**LOC100796195 (Clp R domain-containing protein), Glycine max**

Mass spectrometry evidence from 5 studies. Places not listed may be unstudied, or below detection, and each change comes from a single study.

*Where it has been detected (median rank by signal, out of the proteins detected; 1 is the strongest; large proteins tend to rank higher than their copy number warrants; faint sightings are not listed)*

- leaf; no. 190 of 4500 (2 studies, 32 to 350)
- root; no. 320 of 5500 (1 study)
- radicle; no. 250 of 3100 (1 study)
- alternative protein food; no. 750 of 4300 (1 study)